**Oxidized phospholipids in human MDA-MB-231 breast cancer cells after 4 h of 10 µM RSL3**

Here MDA-MB-231 breast cancer cells received 10 µM RSL3 or vehicle for 4 hours. RSL3 blocks GPX4, the selenoenzyme that keeps membrane phospholipid hydroperoxides in check, so polyunsaturated lipids oxidize and ferroptosis can follow. The assay targets PE, PC and PI species carrying oxidized arachidonate or adrenate.

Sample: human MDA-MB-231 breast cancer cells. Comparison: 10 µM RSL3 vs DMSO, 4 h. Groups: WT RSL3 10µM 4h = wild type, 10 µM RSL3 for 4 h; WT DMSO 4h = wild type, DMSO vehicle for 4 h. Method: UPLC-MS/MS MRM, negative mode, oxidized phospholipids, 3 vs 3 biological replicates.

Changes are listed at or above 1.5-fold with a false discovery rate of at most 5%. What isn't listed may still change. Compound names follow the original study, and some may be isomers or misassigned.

Of 23 compounds compared, 18 were higher and none lower in “WT RSL3 10µM 4h” than in “WT DMSO 4h”.

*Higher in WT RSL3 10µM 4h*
PE 18:0/20:4;O3: 10×, 3/3 agree; PE 18:1/20:4;O3: 10×, 3/3 agree; PE 16:0/20:4;O3: 8.4×, 3/3 agree; PE 18:0/22:4;O3 (tentative): 8.2×, 3/3 agree; PC 16:0/20:4;O3: 6.3×, 3/3 agree; PC 18:0/20:4;O3: 5.3×, 3/3 agree; PE 16:0/22:4;O3 (tentative): 5×, 3/3 agree; PE 18:0/22:4;O2 (tentative): 3.4×, 3/3 agree; PE 18:1/20:4;O2: 2.9×, 3/3 agree; PC 16:0/20:4;O2: 2.9×, 3/3 agree; PC 18:1/20:4;O2: 2.5×, 3/3 agree; PC 18:1/20:4;O: 2.4×, 3/3 agree; PE 18:1/20:4;O: 2.4×, 3/3 agree; PE 16:0/22:4;O: 2×, 3/3 agree; PE 18:0/20:4;O: 2×, 3/3 agree; PC 18:0/20:4;O: 1.8×, 3/3 agree; PC 16:0/20:4;O: 1.8×, 3/3 agree.
PC 18:0/20:4;O2: 1.7×, 3/3 agree.

Triply oxygenated arachidonoyl-PE species lead, with oxidized PC species also prominent, including singly and doubly oxygenated forms. All significant changes are increases.